Mus musculus Immediate early response gene 5 protein (Ier5)

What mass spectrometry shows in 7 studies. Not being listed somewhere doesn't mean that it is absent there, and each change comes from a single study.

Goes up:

activated vs naive — primary B cells from mouse lymph nodes — quantified only in Activated control (n=3)
FOXK1 overexpression vs empty vector, both activated with CD3/CD28 for 24 h — primary CD4+ T cells from mice transduced with a Foxk1 vector vs primary CD4+ T cells from mice transduced with an empty vector — 1.9x (n=4)
CD3/CD28 activation for 24 h vs non-stimulated, empty vector — primary CD4+ T cells from mice transduced with an empty vector — quantified only in Control 24 h (n=4)
CD3/CD28 activation for 48 h vs non-stimulated, empty vector — primary CD4+ T cells from mice transduced with an empty vector — quantified only in Control 48 h (n=4)
Dot1l knockout vs wild type — mouse CD8 T cells activated and expanded in culture for 8 days — 1.9x (n=4)
4.5 h anti-CD3 restimulation vs IL-2 only, wild type — in vitro activated cytotoxic T lymphocytes from mouse, maintained in IL-2 — 2.1x (n=4)
anti-CD3 restimulation (4.5 h) vs IL-2 maintained unstimulated, both untreated — mouse cytotoxic T lymphocytes (CD8+ effector T cells) expanded in culture — 3.1x (n=4)
6-AN/Cys@ZIF-8 (24 h) vs untreated — mouse Hepa1-6 hepatoma cells — 2.8x (n=4)
450 mOsm/l medium vs 350 mOsm/l control, both at 37 °C — quiescent primary lung fibroblasts from mice, grown to confluence in culture — 1.6x (n=2)

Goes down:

TLR9 ligand added vs none, in wild-type B cells stimulated with anti-IgM and anti-CD40 — splenic CD23+ B cells from mice, purified and stimulated in vitro — 2.5x (n=4)
TLR9 ligand added vs none, in Rock1 knockout B cells stimulated with anti-IgM and anti-CD40 — splenic CD23+ B cells from mice, purified and stimulated in vitro — 2.4x (n=4)
32 °C vs 37 °C, both in 350 mOsm/l medium — quiescent primary lung fibroblasts from mice, grown to confluence in culture — 1.5x (n=2)